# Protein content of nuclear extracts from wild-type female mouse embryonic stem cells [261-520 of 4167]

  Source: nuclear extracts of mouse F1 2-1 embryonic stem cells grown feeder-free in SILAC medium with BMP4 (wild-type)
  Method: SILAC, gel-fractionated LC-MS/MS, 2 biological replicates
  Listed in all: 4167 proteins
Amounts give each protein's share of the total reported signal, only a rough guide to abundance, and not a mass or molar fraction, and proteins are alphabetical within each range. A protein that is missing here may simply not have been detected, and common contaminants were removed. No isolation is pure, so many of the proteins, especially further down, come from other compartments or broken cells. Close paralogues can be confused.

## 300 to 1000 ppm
symbol,protein_name
Abce1,ATP-binding cassette sub-family E member 1
Abcf1,ATP-binding cassette sub-family F member 1
Acin1,Apoptotic chromatin condensation inducer in the nucleus
Actbl2,Beta-actin-like protein 2
Actl6a,Actin-like protein 6A
Actn1,Alpha-actinin-1
Adh5,Alcohol dehydrogenase class-3
Ahnak,AHNAK nucleoprotein
Ahsa1,Activator of 90 kDa heat shock protein ATPase homolog 1
Ak2,"Adenylate kinase 2, mitochondrial"
Akr1b1,Aldo-keto reductase family 1 member B1
Aldh2,"Aldehyde dehydrogenase, mitochondrial"
Alyref/Alyref2,THO complex subunit 4
Anp32a,Acidic leucine-rich nuclear phosphoprotein 32 family member A
Anp32b,Acidic leucine-rich nuclear phosphoprotein 32 family member B
Anp32e,Acidic leucine-rich nuclear phosphoprotein 32 family member E
Anxa6,Annexin A6
Api5,Apoptosis inhibitor 5
Aprt,Adenine phosphoribosyltransferase
Arf4,ADP-ribosylation factor 4
Arhgdia,Rho GDP-dissociation inhibitor 1
Arpc2,Actin-related protein 2/3 complex subunit 2
Arpc3,Actin-related protein 2/3 complex subunit 3
Asns,Asparagine synthetase [glutamine-hydrolyzing]
Atp5f1a,"ATP synthase F(1) complex subunit alpha, mitochondrial"
Bcas2,Pre-mRNA-splicing factor SPF27
Birc6,Dual E2 ubiquitin-conjugating enzyme/E3 ubiquitin-protein ligase BIRC6
Bzw1,eIF5-mimic protein 2
C1qbp,"Complement component 1 Q subcomponent-binding protein, mitochondrial"
Cacybp,Calcyclin-binding protein
Calr,Calreticulin
Cap1,Adenylyl cyclase-associated protein 1
Capzb,F-actin-capping protein subunit beta
Ciapin1,Anamorsin
Ckap5,Cytoskeleton-associated protein 5
Cnn3,Calponin-3
Cnot1,CCR4-NOT transcription complex subunit 1
Copa,Coatomer subunit alpha
Cpsf6,Cleavage and polyadenylation specificity factor subunit 6
Cs,"Citrate synthase, mitochondrial"
Ctnnbl1,Beta-catenin-like protein 1
Cul4b,Cullin-4B
Cycs,"Cytochrome c, somatic"
Dars1,"Aspartate--tRNA ligase, cytoplasmic"
Ddx17,Probable ATP-dependent RNA helicase DDX17
Dek,Protein DEK
Dhx15,ATP-dependent RNA helicase DHX15
Dkc1,H/ACA ribonucleoprotein complex subunit DKC1
Dnajc8,DnaJ homolog subfamily C member 8
Dpp3,Dipeptidyl peptidase 3
Dppa5a,Developmental pluripotency-associated protein 5A
Drg1,Developmentally-regulated GTP-binding protein 1
Dstn,Destrin
Dut,Deoxyuridine 5'-triphosphate nucleotidohydrolase
Eif3c,Eukaryotic translation initiation factor 3 subunit C
Eif3d,Eukaryotic translation initiation factor 3 subunit D
Eif3e,Eukaryotic translation initiation factor 3 subunit E
Eif3k,Eukaryotic translation initiation factor 3 subunit K
Eif3l,Eukaryotic translation initiation factor 3 subunit L
Eif4a3,Eukaryotic initiation factor 4A-III
Eif5,Eukaryotic translation initiation factor 5
Elavl1,ELAV-like protein 1
Esrrb,Steroid hormone receptor ERR2
Etfa,"Electron transfer flavoprotein subunit alpha, mitochondrial"
Ezr,Ezrin
Fanci,Fanconi anemia group I protein homolog
Farsa,Phenylalanine--tRNA ligase alpha subunit
Farsb,Phenylalanine--tRNA ligase beta subunit
Fbl,rRNA 2'-O-methyltransferase fibrillarin
Fdps,Farnesyl pyrophosphate synthase
Fkbp3,Peptidyl-prolyl cis-trans isomerase FKBP3
Fscn1,Fascin
Ftl1,Ferritin light chain 1
Fubp1,Far upstream element-binding protein 1
Fubp3,Far upstream element (FUSE) binding protein 3
Fxr1,RNA-binding protein FXR1
G3bp2,Ras GTPase-activating protein-binding protein 2
Galk1,Galactokinase
Ganab,Neutral alpha-glucosidase AB
Gars1,Glycine--tRNA ligase
Glud1,"Glutamate dehydrogenase 1, mitochondrial"
Gmps,GMP synthase [glutamine-hydrolyzing]
Got1,"Aspartate aminotransferase, cytoplasmic"
Got2,"Aspartate aminotransferase, mitochondrial"
Gstp1,Glutathione S-transferase P 1
H1-5,Histone H1.5
Hadh,"Hydroxyacyl-coenzyme A dehydrogenase, mitochondrial"
Hdac1,Histone deacetylase 1
Hdlbp,Vigilin
Hk2,Hexokinase-2
Hmgb1,High mobility group protein B1
Hnrnpc,Heterogeneous nuclear ribonucleoproteins C1/C2
Hnrnpdl,Heterogeneous nuclear ribonucleoprotein D-like
Hnrnph1,Heterogeneous nuclear ribonucleoprotein H
Hnrnpm,Heterogeneous nuclear ribonucleoprotein M
Hsd17b10,3-hydroxyacyl-CoA dehydrogenase type-2
Hspe1,"10 kDa heat shock protein, mitochondrial"
Hsph1,Heat shock protein 105 kDa
Idh2,"Isocitrate dehydrogenase [NADP], mitochondrial"
Idh3a,"Isocitrate dehydrogenase [NAD] subunit alpha, mitochondrial"
Ilf3,Interleukin enhancer-binding factor 3
Impdh2,Inosine-5'-monophosphate dehydrogenase 2
Ipo7,Importin-7
Ipo9,Importin-9
Iqgap1,Ras GTPase-activating-like protein IQGAP1
Isyna1,Inositol-3-phosphate synthase 1
Kars1,Lysine--tRNA ligase
Khsrp,Far upstream element-binding protein 2
L1td1,LINE-1 type transposase domain-containing protein 1
Lap3,Cytosol aminopeptidase
Lig1,DNA ligase
Lrpprc,"Leucine-rich PPR motif-containing protein, mitochondrial"
Luc7l3,Luc7-like protein 3
Map4,Microtubule-associated protein 4
Mdc1,Mediator of DNA damage checkpoint protein 1
Mdh1,"Malate dehydrogenase, cytoplasmic"
Msn,Moesin
Mtrex,Exosome RNA helicase MTR4
Myh10,Myosin-10
Nars1,"Asparagine--tRNA ligase, cytoplasmic"
Nedd4,E3 ubiquitin-protein ligase NEDD4
Nme1,Nucleoside diphosphate kinase A
Nolc1,Nucleolar and coiled-body phosphoprotein 1
Nop2,28S rRNA (cytosine-C(5))-methyltransferase
Nop56,Nucleolar protein 56
Nop58,Nucleolar protein 58
Nsun2,RNA cytosine C(5)-methyltransferase NSUN2
Nudc,Nuclear migration protein nudC
Nutf2,Nuclear transport factor 2
Pcbp2,Poly(rC)-binding protein 2
Pdia4,Protein disulfide-isomerase A4
Pelp1,"Proline-, glutamic acid- and leucine-rich protein 1"
Pfkp,"ATP-dependent 6-phosphofructokinase, platelet type"
Pgd,"6-phosphogluconate dehydrogenase, decarboxylating"
Pgls,6-phosphogluconolactonase
Pin1,Peptidyl-prolyl cis-trans isomerase NIMA-interacting 1
Pin4,Peptidyl-prolyl cis-trans isomerase NIMA-interacting 4
Polr1a,DNA-directed RNA polymerase I subunit RPA1
Polr2a,DNA-directed RNA polymerase II subunit RPB1
Ppa1,Inorganic pyrophosphatase
Ppib,Peptidyl-prolyl cis-trans isomerase B
Ppid,Peptidyl-prolyl cis-trans isomerase D
Prdx2,Peroxiredoxin-2
Prmt1,Protein arginine N-methyltransferase 1
Prpf19,Pre-mRNA-processing factor 19
Prps1,Ribose-phosphate pyrophosphokinase 1
Psat1,Phosphoserine aminotransferase
Psip1,PC4 and SFRS1-interacting protein
Psma1,Proteasome subunit alpha type-1
Psma4,Proteasome subunit alpha type-4
Psma6,Proteasome subunit alpha type-6
Psma7,Proteasome subunit alpha type-7
Psmb2,Proteasome subunit beta type-2
Psmb3,Proteasome subunit beta type-3
Psmb4,Proteasome subunit beta type-4
Psmb5,Proteasome subunit beta type-5
Psmc1,26S proteasome regulatory subunit 4
Psmc3,26S proteasome regulatory subunit 6A
Psmc4,26S proteasome regulatory subunit 6B
Psmd1,26S proteasome non-ATPase regulatory subunit 1
Psmd11,26S proteasome non-ATPase regulatory subunit 11
Psmd12,26S proteasome non-ATPase regulatory subunit 12
Psmd13,26S proteasome non-ATPase regulatory subunit 13
Psmd14,26S proteasome non-ATPase regulatory subunit 14
Psmd3,26S proteasome non-ATPase regulatory subunit 3
Psmd7,26S proteasome non-ATPase regulatory subunit 7
Ptges3,Prostaglandin E synthase 3
Puf60,Poly(U)-binding-splicing factor PUF60
Rad50,DNA repair protein RAD50
Ranbp1,Ran-specific GTPase-activating protein
Ranbp2,E3 SUMO-protein ligase RanBP2
Rars1,"Arginine--tRNA ligase, cytoplasmic"
Rbbp4,Histone-binding protein RBBP4
Rbbp7,Histone-binding protein RBBP7
Rbm25,RNA-binding protein 25
Rbm39,RNA-binding protein 39
Rbmxl2,
Rcc1,Regulator of chromosome condensation
Rhoa,Transforming protein RhoA
Rpl11,Large ribosomal subunit protein uL5
Rpl13,Large ribosomal subunit protein eL13
Rpl13a,Large ribosomal subunit protein uL13
Rpl18a,Large ribosomal subunit protein eL20
Rpl21,Large ribosomal subunit protein eL21
Rpl23a,Large ribosomal subunit protein uL23
Rpl24,Large ribosomal subunit protein eL24
Rpl27,Large ribosomal subunit protein eL27
Rpl27a,Large ribosomal subunit protein uL15
Rpl28,Large ribosomal subunit protein eL28
Rpl30,Large ribosomal subunit protein eL30
Rpl32,Large ribosomal subunit protein eL32
Rpl38,Large ribosomal subunit protein eL38
Rpl5,Large ribosomal subunit protein uL18
Rpl8,Large ribosomal subunit protein uL2
Rplp2,Large ribosomal subunit protein P2
Rps11,Small ribosomal subunit protein uS17
Rps16,Small ribosomal subunit protein uS9
Rps21,Small ribosomal subunit protein eS21
Rps25,Small ribosomal subunit protein eS25
Rps26,Small ribosomal subunit protein eS26
Rps28,Small ribosomal subunit protein eS28
Rps6,Small ribosomal subunit protein eS6
RTRAF,"RNA transcription, translation and transport factor protein"
Ruvbl1,RuvB-like 1
Ruvbl2,RuvB-like 2
Sae1,SUMO-activating enzyme subunit 1
Safb,Scaffold attachment factor B1
Sall4,Sal-like protein 4
Sap18,Histone deacetylase complex subunit SAP18
Sf1,Splicing factor 1
Sf3a1,Splicing factor 3A subunit 1
Shmt2,"Serine hydroxymethyltransferase, mitochondrial"
Sin3a,Paired amphipathic helix protein Sin3a
Skic8,Superkiller complex protein 8
Skp1,S-phase kinase-associated protein 1
Snrpa1,U2 small nuclear ribonucleoprotein A'
Snrpd2,Small nuclear ribonucleoprotein Sm D2
Snrpd3,Small nuclear ribonucleoprotein Sm D3
Snrpg,Small nuclear ribonucleoprotein G
Sod1,Superoxide dismutase [Cu-Zn]
Srm,Spermidine synthase
Srrm2,Serine/arginine repetitive matrix protein 2
Srrt,Serrate RNA effector molecule homolog
Srsf1,Serine/arginine-rich splicing factor 1
Srsf2,Serine/arginine-rich splicing factor 2
Ssb,Lupus La protein homolog
Sub1,Activated RNA polymerase II transcriptional coactivator p15
Supt5h,Transcription elongation factor SPT5
Supt6h,Transcription elongation factor SPT6
Taldo1,Transaldolase
Tars1,"Threonine--tRNA ligase 1, cytoplasmic"
Tcea1,Transcription elongation factor A protein 1
Thoc2,THO complex subunit 2
Tnpo1,Transportin-1
Top1,DNA topoisomerase 1
Top2b,DNA topoisomerase 2-beta
Tpp2,Tripeptidyl-peptidase 2
Tpx2,Targeting protein for Xklp2
Tuba1b,Tubulin alpha-1B chain
Tubb2b,Tubulin beta-2B chain
Tubb6,Tubulin beta-6 chain
Uba2,SUMO-activating enzyme subunit 2
Ube2l3,Ubiquitin-conjugating enzyme E2 L3
Ube2n,Ubiquitin-conjugating enzyme E2 N
Ubr5,E3 ubiquitin-protein ligase UBR5
Ubtf,Nucleolar transcription factor 1
Ubxn1,UBX domain-containing protein 1
Uchl1,Ubiquitin carboxyl-terminal hydrolase isozyme L1
Umps,Uridine 5'-monophosphate synthase
Upf1,Regulator of nonsense transcripts 1
Urb1,Nucleolar pre-ribosomal-associated protein 1
Usp48,Ubiquitin carboxyl-terminal hydrolase 48
Usp5,Ubiquitin carboxyl-terminal hydrolase 5
Utp20,Small subunit processome component 20 homolog
Vbp1,Prefoldin subunit 3
Virma,Protein virilizer homolog
Vps35,Vacuolar protein sorting-associated protein 35
Vrk1,Serine/threonine-protein kinase VRK1
Ybx1,Y-box-binding protein 1
Ywhab,14-3-3 protein beta/alpha